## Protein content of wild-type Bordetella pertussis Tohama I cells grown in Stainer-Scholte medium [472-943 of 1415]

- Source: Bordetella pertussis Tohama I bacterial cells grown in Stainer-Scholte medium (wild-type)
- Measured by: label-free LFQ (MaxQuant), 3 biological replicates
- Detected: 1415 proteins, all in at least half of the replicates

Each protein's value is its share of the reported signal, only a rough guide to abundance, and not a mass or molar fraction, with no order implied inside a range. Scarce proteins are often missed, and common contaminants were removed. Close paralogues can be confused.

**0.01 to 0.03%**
gene	protein_name
accD	Acetyl-coenzyme A carboxylase carboxyl transferase subunit beta OS
ackA	Acetate kinase OS
acsA	Acetyl-coenzyme A synthetase OS
apaH	Bis(5'-nucleosyl)-tetraphosphatase, symmetrical
aroA	3-phosphoshikimate 1-carboxyvinyltransferase
aroB	3-dehydroquinate synthase
aroC	Chorismate synthase
aroE	Shikimate dehydrogenase (NADP(+))
bamA	Outer membrane protein assembly factor BamA OS
bcrH1	Putative regulatory protein OS
bcrH2	Putative regulatory protein OS
bfrD	Probable TonB-dependent receptor BfrD
birA	Putative biotin protein ligase OS
bopB	Putative outer protein B OS
bopN	Putative outer protein N OS
BP0035	D,D-heptose 1,7-bisphosphate phosphatase OS
BP0104	UPF0250 protein BP0104
BP0205	Putative exported protein OS
BP0207	Putative aldehyde dehydrogenase OS
BP0319	UPF0301 protein BP0319
BP0334	Putative exported protein OS
BP0356	GntR-family transcription regulator OS
BP0363	Probable extracellular solute-binding protein OS
BP0428	Putative GntR-family transcriptional regulator OS
BP0465	Probable aldehyde dehydrogenase OS
BP0478	Probable hydrolase OS
BP0506	Uncharacterized protein
BP0529	Autotransporter OS
BP0533	Probable transcriptional regulator OS
BP0535	Alkyl hydroperoxide reductase AhpD OS
BP0547	Putative lysine decarboxylase OS
BP0559	Probable aminotransferase OS
BP0598	Putative glutamate--cysteine ligase 2
BP0628	Putative pyruvate dehydrogenase E1 beta subunit OS
BP0667	AsnC-family transcriptional regulator OS
BP0680	Glutaredoxin OS
BP0682	Putative exported protein OS
BP0690	Nucleotide-binding protein BP0690
BP0697	ABC transporter OS
BP0701	Arabinose-5-phosphate isomerase
BP0721	Probable aminotransferase OS
BP0732	Putative exported protein OS
BP0735	Putative exported protein OS
BP0777	Probable Zinc-binding dehydrogenase OS
BP0840	Outer membrane porin protein BP0840
BP0924	Putative transcriptional regulator OS
BP0941	Putative phosphoglycolate phosphatase OS
BP0964	Probable acyl-CoA dehydrogenase OS
BP0977	Probable oxidoreductase OS
BP0983	LysR-family transcriptional regulator OS
BP1036	Putative aldo/keto reductase OS
BP1040	PhoH-like protein OS
BP1056	Putative membrane protein OS
BP1057	Putative membrane protein OS
BP1087	CBS domain-containing protein
BP1103	Probable short chain dehydrogenase OS
BP1116	Polymerase/histidinol phosphatase N-terminal domain-containing protein
BP1175	Putative exported protein OS
BP1189	Lipoprotein OS
BP1203	UPF0261 protein BP1203
BP1243	Segregation and condensation protein B OS
BP1251	Putative toxin OS
BP1252	Putative exported protein OS
BP1256	Putative carboxymethylenebutenolidase OS
BP1305	Formyl-CoA transferase
BP1307	Putative bacterioferritin comigratory protein OS
BP1358	Putative exported protein OS
BP1471	Molecular chaperone
BP1529	Putative extracellular solute-binding protein OS
BP1531	Putative arginase OS
BP1535	Putative thiamine-pyrophosphate-requiring enzyme OS
BP1536	MaoC-like domain-containing protein
BP1550	Nucleoid-associated protein BP1550
BP1561	Putative exported protein OS
BP1563	Putative chromate reductase OS
BP1569	Putative lipoprotein OS
BP1587	YicC family protein
BP1601	Quercetin 2,3-dioxygenase
BP1613	Probable LysR-family transcriptional regulator OS
BP1702	Probable enoyl-CoA hydratase/isomerase OS
BP1707	Putative ABC-transport protein, ATP-binding component OS
BP1721	Putative peptidase OS
BP1747	DUF937 domain-containing protein
BP1769	Uncharacterized protein
BP1806	MGS-like domain-containing protein
BP1838	Putative exported protein OS
BP1864	Putative exported protein OS
BP1900	Putative exported protein OS
BP1907	Putative exported protein OS
BP1948	Branched-chain amino acid-binding protein OS
BP2012	DUF2863 family protein
BP2017	Putative haloacid-type dehydrogenase OS
BP2057	Putative ABC-transporter ATP-binding protein OS
BP2156	Flavodoxin-like fold domain-containing protein
BP2213	GatB/YqeY domain-containing protein
BP2233	Uncharacterized protein
BP2258	Type III secretion chaperone SycN
BP2280	Putative sulfurtransferase OS
BP2291	Tartrate dehydrogenase OS
BP2301	Putative amidohydrolase OS
BP2307	Conserved ATP-binding protein OS
BP2336	Probable Fe(2+)-trafficking protein
BP2344	Arsenate reductase
BP2378	Putative transferase OS
BP2387	DUF1330 domain-containing protein
BP2393	Probable D-aminopeptidase OS
BP2400	Putative coenzyme A transferase subunit OS
BP2403	Putative electron transfer flavoprotein-ubiquinone oxidoreductase OS
BP2447	7-methyl-GTP pyrophosphatase
BP2452	UPF0246 protein BP2452
BP2454	Putative oxidoreductase OS
BP2471	Replication-associated recombination protein A
BP2490	Putative cytochrome OS
BP2491	Putative cytochrome OS
BP2493	Putative ATP-binding protein OS
BP2500	Putative thioredoxin OS
BP2571	Putative transcriptional regulatory protein OS
BP2616	ABC transport protein, periplasmic component OS
BP2652	Putative exported protein OS
BP2661	Putative exported protein OS
BP2692	ABC-transport protein, solute-binding component OS
BP2743	Putative ABC transport protein, ATP-binding component OS
BP2744	Putative ABC transport protein, ATP-binding component OS
BP2751	Putative membrane protein OS
BP2757	Putative cold-shock protein OS
BP2758	Exported protein OS
BP2759	Putative thiolase OS
BP2786	Xcc1710-like domain-containing protein
BP2804	Putative iron-sulfur protein OS
BP2810	Putative hydrolase OS
BP2813	Inositol monophosphatase-family protein OS
BP2864	Putative alcohol dehydrogenase OS
BP2865	Thioesterase domain-containing protein
BP2894	Putative LysR-family transcriptional regulator OS
BP2906	Putative oxidoreductase OS
BP3052	Putative gamma-glutamyltranspeptidase OS
BP3063	Putative aminohydrolase OS
BP3090	Cobalamin adenosyltransferase
BP3115	AAA family ATPase
BP3139	Putative oxidoreductase OS
BP3159	Putative extracellular solute-binding protein OS
BP3217	OsmC-like protein
BP3237	Putative binding-protein-dependent transport protein (Periplasmic) OS
BP3253	Putative conserved exported protein OS
BP3308	Putative acyl-CoA dehydrogenase OS
BP3390	Putative phage repressor protein OS
BP3395	Putative ATP-dependent RNA helicase OS
BP3445	Putative NUDIX hydrolase OS
BP3483	Haloacid dehalogenase-like hydrolase OS
BP3489	CinA C-terminal domain-containing protein
BP3515	Histidine-specific methyltransferase SAM-dependent domain-containing protein
BP3524	Putative acetyltransferase OS
BP3528	Cys/Met metabolism PLP-dependent enzyme OS
BP3581	Putative ferredoxin--NADP reductase OS
BP3584	RidA family protein
BP3602	Putative cytidylyltransferase OS
BP3605	Phytanoyl-CoA dioxygenase
BP3606	Putative potassium channel protein OS
BP3650	Putative cytochrome C OS
BP3659	Putative glutathione S-transferase OS
BP3685	Putative aminotransferase OS
BP3686	GAF domain-containing protein
BP3699	GntR family transcriptional regulator OS
BP3731	Uncharacterized protein
BP3732	Putative exported protein OS
BP3744	Cytochrome c oxidase subunit 2 OS
BP3750	Putative esterase OS
BP3809	8-oxo-dGTP diphosphatase
BP3838	UbiE/COQ5 methyltransferase family protein OS
BP3870	Probable aminotransferase OS
bpH1	Histone protein OS
bplA	Probable oxidoreductase OS
bplC	Lipopolysaccharide biosynthesis protein OS
bplD	UDP-N-acetylglucosamine 2-epimerase OS
bplF	Lipopolysaccharide biosynthesis protein OS
bscQ	Putative type III secretion protein OS
bscU	Putative type III secretion protein OS
bscW	Type III secretion system chaperone
catI	3-oxoadipate CoA-transferase subunit A OS
catJ	3-oxoadipate CoA-transferase subunit B OS
cbpA	Curved DNA-binding protein OS
clpA	ATP-dependent clp protease ATP-binding OS
clpP	ATP-dependent Clp protease proteolytic subunit
cmk	Cytidylate kinase
coaE	Dephospho-CoA kinase
coaX	Type III pantothenate kinase
corC	Magnesium and cobalt efflux protein OS
cutA	Putative periplasmic divalent cation tolerance protein OS
cyaY	Iron-sulfur cluster assembly protein CyaY
dadA	D-amino acid dehydrogenase small subunit OS
dadX	Alanine racemase OS
dapF	Diaminopimelate epimerase OS
def1	Peptide deformylase 1
der	GTPase Der
dfp	DNA/pantothenate metabolism flavoprotein OS
dnaB	Replicative DNA helicase OS
dnaJ	Chaperone protein DnaJ
dnaQ	DNA polymerase III, epsilon chain OS
dnaX	DNA polymerase III subunit Tau OS
dxs	1-deoxy-D-xylulose-5-phosphate synthase
fabE	Biotin carboxyl carrier protein of acetyl-CoA carboxylase OS
fahA	Fumarylacetoacetase OS
ffh	Signal recognition particle protein OS
fhaL	Adhesin OS
fim2	Serotype 2 fimbrial subunit
fis	DNA-binding protein OS
fkpB	Peptidyl-prolyl cis-trans isomerase OS
fmt	Methionyl-tRNA formyltransferase
folK	2-amino-4-hydroxy-6-hydroxymethyldihydropteridi ne pyrophosphokinase OS
gatC	Aspartyl/glutamyl-tRNA(Asn/Gln) amidotransferase subunit C
gdhA	Glutamate dehydrogenase OS
glmS	Glutamine--fructose-6-phosphate aminotransferase [isomerizing]
glnB	Nitrogen regulatory protein OS
glnQ	Glutamine transport ATP-binding protein OS
glnS	Glutamine--tRNA ligase
glpK	Glycerol kinase
glyQ	Glycine--tRNA ligase alpha subunit
gpmB	Probable phosphoglycerate mutase 2 OS
gpsA	Glycerol-3-phosphate dehydrogenase [NAD(P)+]
gyrB	DNA gyrase subunit B OS
hemF	Oxygen-dependent coproporphyrinogen-III oxidase
hflC	Protein HflC OS
hflK	Putative membrane protein OS
hfq	RNA-binding protein Hfq
hisB	Imidazoleglycerol-phosphate dehydratase
hisC1	Histidinol-phosphate aminotransferase 1
hisH	Imidazole glycerol phosphate synthase subunit HisH
hisS	Histidine--tRNA ligase
hscA	Chaperone protein HscA homolog
hslO	33 kDa chaperonin OS
hslU	ATP-dependent protease ATPase subunit HslU
hslV	ATP-dependent protease subunit HslV
hupB	DNA-binding protein Hu-beta OS
ihfA	Integration host factor subunit alpha
ilvA	L-threonine dehydratase OS
ilvH	Acetolactate synthase small subunit OS
ilvI	Acetolactate synthase OS
infC	Translation initiation factor IF-3
iscS	Cysteine desulfurase IscS OS
ispD	2-C-methyl-D-erythritol 4-phosphate cytidylyltransferase
ispF	2-C-methyl-D-erythritol 2,4-cyclodiphosphate synthase
ispG	4-hydroxy-3-methylbut-2-en-1-yl diphosphate synthase (flavodoxin)
lepA	Elongation factor 4
lipA	Lipoyl synthase
lolA	Outer-membrane lipoprotein carrier protein
lpxA	Acyl-[acyl-carrier-protein]--UDP-N-acetylglucosamine O-acyltransferase OS
lpxC	UDP-3-O-acyl-N-acetylglucosamine deacetylase
lpxH	UDP-2,3-diacylglucosamine hydrolase
mnmA	tRNA-specific 2-thiouridylase MnmA
mnmE	tRNA modification GTPase MnmE
moaD	Molybdopterin converting factor OS
moaE	Molybdopterin converting factor OS
mobA	Molybdenum cofactor guanylyltransferase
mpl	UDP-N-acetylmuramate--L-alanyl-gamma-D-glutamyl-meso-2,6-diaminoheptandioate ligase OS
mraZ	Transcriptional regulator MraZ
msrA	Peptide methionine sulfoxide reductase MsrA OS
msrP	Sulfoxide reductase catalytic subunit YedY OS
mucB	Putative sigma factor regulatory protein OS
murA	UDP-N-acetylglucosamine 1-carboxyvinyltransferase
mutL	DNA mismatch repair protein MutL
nadD	Probable nicotinate-nucleotide adenylyltransferase
nadE	Putative NAD synthetase OS
nadK	NAD kinase
nagZ	Beta-hexosaminidase
nrdR	Transcriptional repressor NrdR
nuoE	Respiratory-chain NADH dehydrogenase I, 24 kDa subunit OS
nusB	Transcription antitermination protein NusB
obg	GTPase Obg
omlA	Outer membrane protein assembly factor BamE OS
ompR	Two component response regulator OS
paaG	Probable enoyl-CoA hydratase OS
panB	3-methyl-2-oxobutanoate hydroxymethyltransferase
parE	DNA topoisomerase 4 subunit B OS
pdxH	Pyridoxine/pyridoxamine 5'-phosphate oxidase
pdxK	Pyridoxine/pyridoxal/pyridoxamine kinase
plsX	Phosphate acyltransferase
polA	DNA polymerase I OS
potA	Polyamine-transporting ATPase OS
prfA	Peptide chain release factor 1
prfB	Peptide chain release factor 2
prfC	Peptide chain release factor 3
prmB	Ribosomal protein uL3 glutamine methyltransferase
pstS	Phosphate-binding protein PstS OS
pth	Peptidyl-tRNA hydrolase
ptlH	Type IV secretion system protein PtlH
ptpA	Low molecular weight protein-tyrosine-phosphatase OS
ptxD	Pertussis toxin subunit 4
purK	N5-carboxyaminoimidazole ribonucleotide synthase OS
purU	Formyltetrahydrofolate deformylase OS
pyrD	Dihydroorotate dehydrogenase (quinone)
qor	Quinone oxidoreductase OS
queA	S-adenosylmethionine:tRNA ribosyltransferase-isomerase
queC	7-cyano-7-deazaguanine synthase
queF	NADPH-dependent 7-cyano-7-deazaguanine reductase
queH	Epoxyqueuosine reductase QueH
rdgC	Recombination-associated protein RdgC
rimM	Ribosome maturation factor RimM
rimO	Ribosomal protein uS12 methylthiotransferase RimO
rkpK	Putative UDP-glucose 6-dehydrogenase OS
rlmB	23S rRNA (guanosine-2'-O-)-methyltransferase RlmB
rlmD	23S rRNA (uracil(1939)-C(5))-methyltransferase RlmD
rne	Ribonuclease E OS
rplK	Large ribosomal subunit protein uL11
rplN	Large ribosomal subunit protein uL14
rplO	Large ribosomal subunit protein uL15
rplP	Large ribosomal subunit protein uL16
rplQ	Large ribosomal subunit protein bL17
rplR	Large ribosomal subunit protein uL18
rplX	Large ribosomal subunit protein uL24
rpmB	Large ribosomal subunit protein bL28
rpmF	Large ribosomal subunit protein bL32
rpoD	RNA polymerase sigma factor RpoD OS
rpsE	Small ribosomal subunit protein uS5
rpsR	Small ribosomal subunit protein bS18
rsmA	Ribosomal RNA small subunit methyltransferase A
rsmG	Ribosomal RNA small subunit methyltransferase G
rsmH	Ribosomal RNA small subunit methyltransferase H
ruvB	Holliday junction branch migration complex subunit RuvB
serB	Phosphoserine phosphatase OS
sigE	RNA polymerase sigma factor OS
suhB	Inositol-1-monophosphatase OS
tex	Protein tex
thiD	Putative phosphomethylpyrimidine kinase OS
thiE	Thiamine-phosphate synthase
thrB	Homoserine kinase OS
thyA	Thymidylate synthase
tmk	Thymidylate kinase
trkA	Trk system potassium uptake protein OS
trmB	tRNA (guanine-N(7)-)-methyltransferase
trpF	N-(5'-phosphoribosyl)anthranilate isomerase
trpS	Tryptophan--tRNA ligase
tviD	Putative N-terminal region of capsular polysaccharide biosynthesis protein (Partial) OS
tyrA	Prephenate dehydrogenase OS
ubiE	Ubiquinone/menaquinone biosynthesis C-methyltransferase UbiE
ugpQ	Glycerophosphoryl diester phosphodiesterase OS
valS	Valine--tRNA ligase

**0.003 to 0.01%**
gene	name
argA	Amino-acid acetyltransferase OS
astE	Putative succinylglutamate desuccinylase OS
BP0060	Type II toxin-antitoxin system HipA family toxin
BP0075	Probable glutathione S-transferase OS
BP0123	3,5-cyclic adenosine monophosphate phosphodiesterase CpdA OS
BP0153	Probable dioxygenase OS
BP0233	GntR family transcriptional regulator OS
BP0241	AAA+ ATPase domain-containing protein
BP0337	Putative exported protein OS
BP0546	Bacterioferritin OS
BP0665	Thymidine diphosphoglucose 4,6-dehydratase OS
BP0722	Probable amidase OS
BP0937	Phage-related protein OS
BP1010	Putative acetyltransferase OS
BP1062	Probable aminotransferase OS
BP1066	Barstar (barnase inhibitor) domain-containing protein
BP1205	Polyketide cyclase / dehydrase and lipid transport
BP1297	Putative lipoate-protein ligase A OS
BP1298	Lipoate--protein ligase
BP1304	Uncharacterized protein
BP1349	Putative GntR-family transcriptional regulator OS
BP1437	Probable class-I glutamine amidotransferase OS
BP1468	DUF3305 domain-containing protein
BP1500	Putative IIa component of sugar transport PTS system OS
BP1541	Cys-tRNA(Pro)/Cys-tRNA(Cys) deacylase OS
BP1729	Putative pyridine nucleotide-disulfide oxidoreductase OS
BP1815	MOSC domain-containing protein
BP1845	Folate-binding protein
BP1850	Putative exported protein OS
BP1874	Putative amidase OS
BP1946	MarR-family transcriptional regulator OS
BP2067	Superoxide dismutase
BP2075	Putative efflux system inner membrane protein OS
BP2183	Uncharacterized protein
BP2200	Putative membrane protein OS
BP2231	Putative exported protein OS
BP2328	Putative transferase OS
BP2350	Globin-like protein OS
BP2364	Putative GntR-family transcriptional regulator OS
BP2377	Putative AMP-binding protein OS
BP2397	Putative ABC transporter ATP-binding subunit OS
BP2402	Acyl-CoA thioesterase
BP2416	Putative LysR-family transcriptional regulator OS
BP2489	DUF1841 family protein
BP2502	Uncharacterized protein
BP2506	DNA repair protein RecN OS
BP2535	Putative exported protein OS
BP2645	Putative IclR-family regulatory protein OS
BP2653	Putative exported protein OS
BP2703	Putative NAD(P)H nitroreductase
BP2720	Putative TetR-family transcriptional regulator OS
BP2838	Putative hydrolase OS
BP2869	DUF2817 domain-containing protein
BP2910	Putative hydrolase OS
BP2934	Putative two component system response regulator OS
BP2999	Thioredoxin OS
BP3001	Esterase
BP3002	RNB domain-containing protein
BP3080	Putative periplasmic solute binding protein OS
BP3088	Putative exported protein OS
BP3138	Putative two-component system response regulator OS
BP3235	Uncharacterized protein
BP3295	Putative peptidase OS
BP3296	Poly(3-hydroxybutyrate) depolymerase
BP3306	Uncharacterized protein
BP3350	Two component response regulator OS
BP3400	SnoaL-like domain-containing protein
BP3402	Putative exported protein OS
BP3438	IclR family transcriptional regulator OS
BP3452	GntR family transcriptional regulator OS
BP3467	Putative exported protein OS
BP3481	Putative exported protein OS
BP3503	LysR-family transcriptional regulator OS
BP3511	Uncharacterized protein
BP3559	Cell division protein ZipA OS
BP3588	Acetylornithine deacetylase OS
BP3655	Penicillin-binding protein 1A OS
BP3752	Transposase and inactivated derivatives
BP3845	Nitroreductase family protein OS
BP3862	Putative extracellular solute-binding protein OS
BP3867	Putative exported protein OS
bvgR	Regulatory protein BvgR OS
bvgS	Virulence sensor protein BvgS
cca	CCA-adding enzyme
dapE	Succinyl-diaminopimelate desuccinylase
dnaA	Chromosomal replication initiator protein DnaA
dusA	tRNA-dihydrouridine(20/20a) synthase
era	GTPase Era
fdx	Ferredoxin, 2Fe-2S OS
fhaC	Filamentous hemagglutinin transporter protein FhaC
folB	7,8-dihydroneopterin aldolase OS
ftsE	Cell division ATP-binding protein OS
ftsY	Signal recognition particle receptor FtsY OS
gabD	Succinate-semialdehyde dehydrogenase
gcvH	Glycine cleavage system H protein
gmhA	Phosphoheptose isomerase OS
gph	Putative phosphoglycolate phosphatase OS
gst	Glutathione S-transferase OS
hemE	Uroporphyrinogen decarboxylase
hisI	Phosphoribosyl-AMP cyclohydrolase
holA	Putative DNA polymerase III, delta subunit OS
hprK	HPr kinase/phosphorylase
ihfB	Integration host factor subunit beta OS
iscU	Iron-sulfur cluster assembly scaffold protein IscU OS
lexA	LexA repressor
lolD	Lipoprotein-releasing system ATP-binding protein LolD
lptA	Lipopolysaccharide export system protein LptA OS
metH	5-methyltetrahydrofolate--homocysteine methyltransferase OS
miaB	tRNA-2-methylthio-N(6)-dimethylallyladenosine synthase
mobB	Molybdopterin-guanine dinucleotide biosynthesis protein B OS
nemA	N-ethylmaleimide reductase OS
nspC	Carboxynorspermidine/carboxyspermidine decarboxylase OS
ompA	Outer membrane protein A OS
parC	DNA topoisomerase 4 subunit A OS
pdhA	Putative pyruvate dehydrogenase E1 component, alpha subunit OS
pdxJ	Pyridoxine 5'-phosphate synthase
petC	Cytochrome C1 OS
phoB	Phosphate regulon transcriptional regulatory protein OS
priB	Replication restart protein PriB
proB	Glutamate 5-kinase
ptlC	Type IV secretion system protein PtlC
rfbB	dTDP-glucose 4,6-dehydratase OS
ribF	Riboflavin biosynthesis protein OS
rlmJ	Ribosomal RNA large subunit methyltransferase J OS
rpmE2	Large ribosomal subunit protein bL31B
rpsM	Small ribosomal subunit protein uS13
rsmI	Ribosomal RNA small subunit methyltransferase I OS
scpA	Segregation and condensation protein A OS
tal	Transaldolase
tgt	Queuine tRNA-ribosyltransferase OS
thiF	Adenylyltransferase OS
thiL	Thiamine-monophosphate kinase OS
trmL	tRNA (cytidine(34)-2-O)-methyltransferase OS
ubiG	Ubiquinone biosynthesis O-methyltransferase
ung	Uracil-DNA glycosylase
uvrA	UvrABC system protein A OS